== Chlorocebus sabaeus DUS3L, tRNA-dihydrouridine(47) synthase [A0A0D9RBU7] ==

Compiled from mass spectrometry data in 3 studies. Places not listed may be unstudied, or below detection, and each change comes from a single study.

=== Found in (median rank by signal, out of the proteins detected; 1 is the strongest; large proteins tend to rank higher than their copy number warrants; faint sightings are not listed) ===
  Vero E6 cells [rank 2700 of 5100 (2 studies, 1200 to 4100)]
  Vero E6 cells (Chlorocebus sabaeus with Severe acute respiratory syndrome coronavirus 2) [rank 3000 of 5200 (2 studies, 1800 to 4300)]
  COS-7 cells [rank 3800 of 7900 (1 study)]